== SMS – Spermine synthase in Homo sapiens (entries 1 to 245 of 983) ==

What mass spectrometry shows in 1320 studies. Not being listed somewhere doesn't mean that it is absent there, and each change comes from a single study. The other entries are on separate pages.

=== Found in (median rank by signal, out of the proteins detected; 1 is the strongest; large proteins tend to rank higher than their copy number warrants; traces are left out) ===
• germinal vesicle oocytes [no. 40 of 6000 (1 study)]
• 2-cell embryo [no. 51 of 6100 (1 study)]
• blastocyst [no. 68 of 5800 (1 study)]
• oocytes [no. 63 of 1900 (1 study)]
• mammary epithelial and breast cancer cell lines [no. 180 of 4300 (1 study)]
• QBI-293 cells [no. 230 of 7000 (1 study)]
• SNU-423 cells [no. 240 of 6600 (1 study)]
• stem cell-derived cardiomyocyte aggregates [no. 210 of 4000 (1 study)]
• GAMG cells [no. 280 of 7000 (2 studies, 250 to 320)]
• placenta barrier model [no. 330 of 7000 (1 study)]
• OECM-1 cells [no. 340 of 6700 (1 study)]
• SK-MEL-147 cells [no. 380 of 8000 (1 study)]
• NCI-H1568 cells [no. 380 of 7200 (1 study)]
• 92-1 cells [no. 260 of 2900 (1 study)]
• SW1990 cells [no. 390 of 7000 (1 study)]
• UPMM2 cells [no. 260 of 3000 (1 study)]
• OMM2.5 cells [no. 280 of 3400 (1 study)]
• mammary xenograft tumor (Homo sapiens with Mus musculus) [no. 460 of 8100 (1 study)]
• UPMM3 cells [no. 290 of 3200 (1 study)]
• HEK293A cells [no. 350 of 4400 (1 study)]
• luminal progenitor cells [no. 400 of 5800 (1 study)]
• LX-2 cells [no. 460 of 7300 (2 studies, 410 to 510)]
• triple-negative breast cancer cells [no. 260 of 2300 (1 study)]
• LM3 cells [no. 400 of 5300 (1 study)]
• COR-L24 cells [no. 500 of 8500 (1 study)]
• RC-K8 cells [no. 480 of 7800 (1 study)]
• retinal pigment epithelium [no. 470 of 7100 (1 study)]
• seminal plasma [no. 160 of 780 (1 study)]
• HFFF-TERT fibroblasts (Homo sapiens with human cytomegalovirus) [no. 430 of 5800 (1 study)]
• CHLA-266 cells [no. 300 of 2700 (1 study)]
• Panc 10.05 cells [no. 430 of 5500 (1 study)]
• glioma stem cells [no. 500 of 7000 (3 studies, 440 to 2100)]
• A375R cells [no. 450 of 5600 (1 study)]
• HPNE cells [no. 430 of 4900 (1 study)]
• MIA PaCa-2 cells [no. 440 of 5100 (13 studies, middle half 350 to 600)]
• microglia [no. 520 of 7200 (1 study)]
• BT-474 cells [no. 470 of 5800 (4 studies, 380 to 1500)]
• C-28/I2 cells [no. 380 of 3800 (1 study)]
• intestinal epithelial cell monolayers [no. 460 of 5500 (1 study)]
• HGEK-16 gingival keratinocytes (Homo sapiens with Aggregatibacter actinomycetemcomitans) [no. 360 of 3300 (1 study)]
• H1299 cells [no. 530 of 7300 (3 studies, 380 to 1600)]
• iPSC-derived dopaminergic neurons [no. 580 of 8800 (1 study)]
• HGEK-16 gingival keratinocytes (Homo sapiens with Aggregatibacter aphrophilus with Aggregatibacter actinomycetemcomitans) [no. 360 of 3300 (1 study)]
• SU-DIPGXIII cells [no. 330 of 2600 (1 study)]
• U251 cells [no. 480 of 5400 (3 studies, 140 to 1500)]
• trophoblast stem cells [no. 470 of 5200 (2 studies, 330 to 610)]
• SK-HEP-1 cells [no. 400 of 3600 (1 study)]
• HGEK-16 gingival keratinocytes (Homo sapiens with Aggregatibacter aphrophilus) [no. 390 of 3300 (1 study)]
• lymphoma cell lines [no. 640 of 9100 (1 study)]
• HD-MB03 cells [no. 450 of 4300 (2 studies, 290 to 610)]
• embryonic stem cells [no. 590 of 7200 (5 studies, 380 to 1300)]
• SK-MEL-2 cells [no. 560 of 6600 (1 study)]
• BLM cells [no. 610 of 7700 (1 study)]
• neuroepithelial stem cells [no. 400 of 3200 (1 study)]
• Panc-1 cells [no. 530 of 5600 (8 studies, middle half 410 to 650)]
• MRC-5 cells (Homo sapiens with Simian adenovirus Y25 with Severe acute respiratory syndrome coronavirus 2) [no. 550 of 5900 (1 study)]
• brain organoids (Homo sapiens with Oropouche virus) [no. 530 of 5200 (1 study)]
• neural stem cells [no. 670 of 8400 (2 studies, 450 to 890)]
• epithelial cells [no. 390 of 2900 (1 study)]
• PANC-1 and stellate cell co-culture [no. 340 of 2200 (1 study)]
• SCaBER cells [no. 540 of 5400 (1 study)]
• cultured breast cell line [no. 640 of 6900 (1 study)]
• WM239A cells [no. 650 of 7200 (1 study)]
• RCC4 cells [no. 610 of 6300 (1 study)]
• UM-UC-3 cells [no. 500 of 4100 (2 studies, 320 to 670)]
• 1321N1 cells [no. 800 of 11000 (1 study)]
• A375 cells [no. 580 of 5600 (16 studies, middle half 510 to 770)]
• LM2 cells [no. 670 of 7400 (1 study)]
• iPS cells [no. 460 of 3400 (5 studies, 320 to 1400)]
• semen [no. 280 of 1300 (2 studies, 250 to 310)]
• HGEK-16 gingival keratinocytes [no. 440 of 3100 (1 study)]
• UPMD2 cells [no. 440 of 3200 (1 study)]
• Calu-3 cells (Homo sapiens with Severe acute respiratory syndrome coronavirus 2) [no. 680 of 7400 (4 studies, 450 to 860)]
• A431 cells [no. 630 of 6200 (4 studies, 410 to 1300)]
• hTERT RPE-1 cells [no. 680 of 7100 (3 studies, 650 to 680)]
• MNT-1 cells [no. 620 of 5800 (2 studies, 470 to 770)]
• WPMY-1 cells [no. 460 of 3100 (1 study)]
• H441 cells [no. 720 of 7600 (3 studies, 690 to 980)]
• NALM-6 cells [no. 750 of 8100 (1 study)]
• bladder cancer cell lines [no. 590 of 4900 (1 study)]
• NCI-H1975 cells [no. 620 of 5500 (2 studies, 430 to 820)]
• HMEC-1 cells [no. 490 of 3300 (1 study)]
• Caki-1 cells [no. 400 of 2200 (3 studies, 290 to 890)]
• HK-2 cells (Homo sapiens with Severe acute respiratory syndrome coronavirus 2) [no. 570 of 4300 (1 study)]
• kidney tubular epithelial cells [no. 840 of 9200 (1 study)]
• OKF6/TERT1 cells [no. 570 of 4100 (1 study)]
• NCI-H2030 cells [no. 670 of 5600 (2 studies, 620 to 720)]
• U1 cells (Homo sapiens with Human immunodeficiency virus 1) [no. 720 of 6400 (1 study)]
• T-ALL cells [no. 780 of 7500 (1 study)]
• MRC-5 cells [no. 630 of 4700 (2 studies, 520 to 740)]
• LPS141 cells [no. 750 of 6600 (1 study)]
• EBC-1 cells [no. 660 of 5000 (2 studies, 410 to 900)]
• jejunal enteroids [no. 760 of 6700 (1 study)]
• H1792 cells [no. 500 of 2900 (1 study)]
• fibroblasts (Homo sapiens with human cytomegalovirus) [no. 760 of 6600 (1 study)]
• induced pluripotent stem cells [no. 790 of 7000 (20 studies, middle half 620 to 1100)]
• A549 cells (Homo sapiens with Influenza B virus) [no. 690 of 5300 (1 study)]
• OVCAR-8 cells [no. 740 of 6000 (3 studies, 340 to 740)]
• MEL202 R625G-DEG cells [no. 850 of 7900 (1 study)]
• JHOC-5 cells [no. 790 of 6900 (2 studies, 610 to 960)]
• WM-266-4 cells [no. 470 of 2500 (1 study)]
• prostate cancer organoids [no. 810 of 7100 (1 study)]
• ARPE-19 cells [no. 780 of 6600 (2 studies, 580 to 990)]
• HCCLM3 cells [no. 760 of 5800 (1 study)]
• IMR-90 cells [no. 870 of 7500 (1 study)]
• cerebellar cortex [no. 390 of 1500 (1 study)]
• HCC827 cells [no. 680 of 4500 (2 studies, 600 to 760)]
• iPSC-derived midbrain dopaminergic neurons [no. 850 of 6800 (2 studies, 500 to 1200)]
• bronchial epithelial cells (Homo sapiens with Severe acute respiratory syndrome coronavirus 2) [no. 760 of 5400 (1 study)]
• Merkel cell carcinoma xenograft tumor (Homo sapiens with Mus musculus) [no. 1100 of 11000 (1 study)]
• NT2-D1 cells [no. 720 of 4800 (1 study)]
• SK-OV-3 cells [no. 650 of 3900 (5 studies, 560 to 1300)]
• pancreatic cancer cell lines [no. 620 of 3500 (1 study)]
• osteosarcoma cells [no. 880 of 7100 (1 study)]
• brain endothelial cells [no. 970 of 8500 (1 study)]
• SW620 cells [no. 750 of 5000 (6 studies, 640 to 1300)]
• cancer-associated fibroblasts [no. 860 of 6700 (2 studies, 530 to 1200)]
• CHME3 cells [no. 650 of 3800 (1 study)]
• HAP1 cells [no. 890 of 7000 (12 studies, middle half 760 to 1100)]
• HUVEC-CS cells [no. 820 of 5900 (1 study)]
• iPSC-derived cardiomyocyte differentiation culture [no. 700 of 4400 (1 study)]
• MelJuSo cells [no. 760 of 5000 (2 studies, 620 to 890)]
• cortical organoids [no. 740 of 4800 (5 studies, 310 to 1100)]
• HMC3 cells [no. 970 of 8100 (2 studies, 160 to 1800)]
• iPSC-derived myoblasts [no. 820 of 5700 (1 study)]
• ES-2 cells [no. 750 of 4800 (1 study)]
• HFFF-TERT fibroblasts [no. 900 of 6900 (2 studies, 730 to 1100)]
• HFFF-TERT fibroblasts (Homo sapiens with Vaccinia virus) [no. 900 of 6900 (2 studies, 730 to 1100)]
• renal proximal tubular epithelial cells (Homo sapiens with BK polyomavirus) [no. 940 of 7500 (1 study)]
• N/TERT keratinocytes [no. 750 of 4700 (1 study)]
• SK-MEL-28 cells [no. 1100 of 11000 (1 study)]
• stem cell-derived cerebral organoids [no. 820 of 5600 (1 study)]
• A431/CCKBR cells [no. 650 of 3500 (1 study)]
• MD55A3 cells [no. 960 of 7700 (1 study)]
• PL45 cells [no. 550 of 2500 (1 study)]
• low-grade serous ovarian cancer cells [no. 640 of 3400 (1 study)]
• GSC456 glioblastoma stem cells [no. 930 of 7000 (1 study)]
• iPSC-derived astrocytes (Homo sapiens with JC polyomavirus) [no. 970 of 7600 (1 study)]
• kidney tubulointerstitium [no. 920 of 6800 (1 study)]
• iPSC-derived neurons [no. 920 of 6800 (6 studies, 800 to 3600)]
• renal proximal tubular epithelial cells [no. 980 of 7500 (1 study)]
• A549 cells (Homo sapiens with Simian adenovirus Y25 with Severe acute respiratory syndrome coronavirus 2) [no. 900 of 6400 (1 study)]
• BT40 cells [no. 780 of 4600 (1 study)]
• RPE1 cells [no. 710 of 3800 (4 studies, 430 to 930)]
• neurons [no. 870 of 5800 (1 study)]
• SK-MEL-239 cells [no. 780 of 4700 (1 study)]
• iPSC-derived microglia [no. 790 of 4800 (4 studies, 290 to 1600)]
• glioblastoma cells [no. 920 of 6400 (5 studies, 340 to 1800)]
• lung endothelial cells [no. 1100 of 8500 (1 study)]
• prostate [no. 580 of 2500 (4 studies, 420 to 1100)]
• iPSC-derived cardiac cells [no. 950 of 6800 (1 study)]
• pancreatic stellate cells [no. 610 of 2800 (2 studies, 400 to 820)]
• A549 cells [no. 910 of 6300 (28 studies, middle half 810 to 1200)]
• K562 cells [no. 900 of 6000 (22 studies, middle half 700 to 1000)]
• OCI cells [no. 620 of 2900 (1 study)]
• iPSC-derived neural cells [no. 1100 of 8300 (1 study)]
• mobilized peripheral blood CD34+ cells [no. 1100 of 8300 (1 study)]
• U937 cells [no. 850 of 5400 (6 studies, 590 to 1100)]
• UMRC-2 cells [no. 570 of 2400 (1 study)]
• cardiac endothelial cells [no. 1100 of 8400 (1 study)]
• intrahepatic cholangiocarcinoma cell lines [no. 600 of 2700 (1 study)]
• SNU-387 cells [no. 940 of 6300 (2 studies, 810 to 1100)]
• bronchial epithelial cells (Homo sapiens with Severe acute respiratory syndrome-related coronavirus) [no. 870 of 5400 (1 study)]
• pancreatic duct-like organoids [no. 850 of 5200 (2 studies, 670 to 1000)]
• CFPAC-1 cells [no. 560 of 2200 (2 studies, 380 to 730)]
• U-87 MG cells [no. 860 of 5200 (4 studies, 570 to 1000)]
• enteroids [no. 960 of 6300 (1 study)]
• SNU-C5 cells (Homo sapiens with Escherichia coli) [no. 1200 of 9100 (1 study)]
• H1975 cells [no. 660 of 3000 (1 study)]
• RKO cells [no. 880 of 5200 (9 studies, middle half 740 to 1300)]
• SET-2 cells [no. 930 of 5900 (1 study)]
• neural progenitor cells [no. 920 of 5700 (5 studies, 390 to 1100)]
• urothelial tumor cells [no. 740 of 3700 (1 study)]
• kidney endothelial cells [no. 1100 of 8500 (1 study)]
• liver endothelial cells [no. 1100 of 8400 (1 study)]
• sperm [no. 620 of 2600 (9 studies, middle half 460 to 950)]
• proximal tubular epithelial cells [no. 980 of 6400 (1 study)]
• Calu-3 cells [no. 1100 of 7400 (2 studies, 720 to 1400)]
• Caco-2 cells [no. 830 of 4500 (7 studies, 370 to 2200)]
• cholangiocytes [no. 1100 of 7500 (1 study)]
• 1BR3-hTERT cells [no. 1100 of 7400 (1 study)]
• double-positive cells [no. 940 of 5800 (1 study)]
• ovary [no. 750 of 3600 (2 studies, 750 to 760)]
• THP-1 macrophages (Homo sapiens with Vaccinia virus) [no. 1100 of 7200 (1 study)]
• QH cells [no. 740 of 3500 (1 study)]
• Hep3B2.1-7 cells [no. 1000 of 6600 (1 study)]
• cervical squamous cell carcinoma cells [no. 1000 of 6300 (1 study)]
• NCI-H292 cells [no. 970 of 6000 (1 study)]
• SNU-C5 cells [no. 1100 of 8000 (1 study)]
• prostate tumor orthograft (Homo sapiens with Mus musculus) [no. 690 of 3000 (1 study)]
• VCaP cells [no. 1000 of 6300 (2 studies, 840 to 1200)]
• BT-549 cells [no. 970 of 5900 (4 studies, 690 to 1400)]
• iPSC-derived macrophages [no. 850 of 4500 (4 studies, 580 to 1200)]
• ChiPS4 cells [no. 790 of 3900 (1 study)]
• T-REx-293 cells [no. 1100 of 7100 (2 studies, 620 to 1500)]
• A673 cells [no. 980 of 5900 (2 studies, 780 to 1200)]
• dermal microvascular endothelial cells [no. 1000 of 6700 (2 studies, 870 to 1200)]
• iPSC-derived cortical neurons [no. 950 of 5500 (2 studies, 800 to 1100)]
• jejunal mucosa [no. 1000 of 6400 (1 study)]
• H9 embryonic stem cells [no. 870 of 4600 (1 study)]
• hippocampal graft (Homo sapiens with Mus musculus) [no. 1100 of 7600 (1 study)]
• HT-1080 cells [no. 920 of 5000 (5 studies, 410 to 1100)]
• ME-1 cells [no. 980 of 5800 (1 study)]
• telencephalic organoids [no. 1000 of 5900 (1 study)]
• cerebral organoids [no. 980 of 5700 (8 studies, middle half 600 to 1100)]
• MDA-MB-415 cells [no. 830 of 4000 (1 study)]
• stem cell-derived islets [no. 890 of 4700 (1 study)]
• KURAMOCHI cells [no. 930 of 5100 (1 study)]
• jejunal enterocytes [no. 1000 of 6200 (1 study)]
• MDA-MB-231 cells [no. 840 of 4100 (40 studies, middle half 590 to 1200)]
• Ewing sarcoma cells [no. 1100 of 7300 (1 study)]
• NCI-H1650 cells [no. 760 of 3300 (1 study)]
• pluripotent stem cells [no. 990 of 5600 (1 study)]
• GP2d cells [no. 1000 of 6200 (1 study)]
• H226 cells [no. 750 of 3100 (1 study)]
• Huh7 cells (Homo sapiens with Zika virus) [no. 570 of 1800 (1 study)]
• mesangial cells [no. 1100 of 6800 (1 study)]
• NCH82 cells [no. 680 of 2600 (1 study)]
• IMR-32 cells [no. 760 of 3200 (1 study)]
• choroid plexus organoids [no. 1100 of 6300 (1 study)]
• Caki-2 cells [no. 780 of 3300 (1 study)]
• granulosa cells [no. 860 of 4000 (4 studies, 500 to 1600)]
• tumor [no. 1100 of 6200 (1 study)]
• H4 cells [no. 980 of 5100 (1 study)]
• foreskin fibroblasts [no. 1200 of 7200 (1 study)]
• RPTEC/TERT1 cells [no. 790 of 3300 (2 studies, 770 to 820)]
• MCF-7 cells [no. 930 of 4600 (33 studies, middle half 780 to 1200)]
• blood outgrowth endothelial cells [no. 1300 of 8300 (1 study)]
• LN-229 cells [no. 740 of 2900 (1 study)]
• endothelial cells [no. 900 of 4300 (1 study)]
• SW480 cells [no. 1100 of 6500 (9 studies, middle half 1100 to 1800)]
• neural stem cell spheroids [no. 710 of 2600 (1 study)]
• ovarian tumor [no. 1200 of 7300 (3 studies, 1100 to 2200)]
• leukemic stem/progenitor cells [no. 1200 of 7800 (1 study)]
• SKOV3-IP1 cells [no. 1100 of 6300 (1 study)]
• colon cancer cells [no. 1100 of 6100 (1 study)]
• ECRF24 cells [no. 810 of 3300 (1 study)]
• astrocytes [no. 890 of 4000 (3 studies, 870 to 1800)]
• 786-O cells [no. 570 of 1600 (3 studies, 120 to 920)]
• MCF7 and T47D cells [no. 1200 of 7400 (1 study)]
• tear fluid [no. 770 of 3000 (5 studies, 730 to 990)]
• A549-ACE2 cells (Homo sapiens with Severe acute respiratory syndrome coronavirus 2) [no. 1100 of 5700 (3 studies, 660 to 1400)]
• tumor pericytes [no. 1100 of 5600 (1 study)]
• PLB-985 cells [no. 1100 of 5900 (1 study)]
• KGN cells [no. 900 of 4100 (3 studies, 780 to 1200)]